== Chaetomium thermophilum CTHT_0007560 (Striatin N-terminal domain-containing protein) ==

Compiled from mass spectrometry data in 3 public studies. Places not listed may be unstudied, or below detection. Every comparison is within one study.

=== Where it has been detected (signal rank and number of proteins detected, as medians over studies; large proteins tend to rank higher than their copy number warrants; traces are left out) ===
- cultured cells — no. 930 of 5000 (1 study)
- mycelium — no. 1200 of 3700 (1 study)

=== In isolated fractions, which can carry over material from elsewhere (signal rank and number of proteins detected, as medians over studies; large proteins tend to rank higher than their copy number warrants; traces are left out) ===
- cultured cells, high-molecular-weight SEC fractions — no. 670 of 3000 (1 study)